Cricetulus griseus I79_006630 – Guanine nucleotide-binding protein G(i) subunit alpha-2

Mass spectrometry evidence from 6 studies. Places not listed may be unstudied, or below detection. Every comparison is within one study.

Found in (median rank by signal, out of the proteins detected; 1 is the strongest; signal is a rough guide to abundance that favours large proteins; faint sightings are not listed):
* CHO-K1GS cells | no. 210 of 4700 (1 study)
* CHO-K1 cells | no. 560 of 4400 (3 studies, 450 to 1500)
* V79 cells | no. 470 of 2200 (1 study)

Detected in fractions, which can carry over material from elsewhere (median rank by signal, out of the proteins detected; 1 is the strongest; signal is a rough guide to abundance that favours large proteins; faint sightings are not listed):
* CHO cells, subcellular fractions pooled | no. 230 of 4600 (1 study)

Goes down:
* stationary phase (168 h) vs exponential growth phase (96 h) — non-antibody-producing CHO-K1GS cells grown in shake-flask culture — 1.6-fold (n=4)

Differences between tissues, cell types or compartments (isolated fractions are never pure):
* small extracellular vesicles vs microvesicles, late death phase — Cricetulus griseus CHO-K1 cells — quantified only in MV late death (n=2)